# mRNA cap guanine-N(7) methyltransferase (Rnmt), Drosophila melanogaster [Q9VJQ4]

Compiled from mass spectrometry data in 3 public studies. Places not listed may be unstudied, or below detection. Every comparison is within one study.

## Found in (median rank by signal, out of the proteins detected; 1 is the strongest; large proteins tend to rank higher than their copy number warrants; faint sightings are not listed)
prepupa [rank 4800 of 6900 (1 study)]

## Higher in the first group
dissected guts of adult male Drosophila melanogaster; P. entomophila infection (16 h) vs uninfected: quantified only in male 16 h infected (n=5)

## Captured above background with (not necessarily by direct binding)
oligo-dT polyA+ RNA pull-downs from Drosophila S2 cells; UV crosslinked vs non-crosslinked: quantified only in UV (n=3)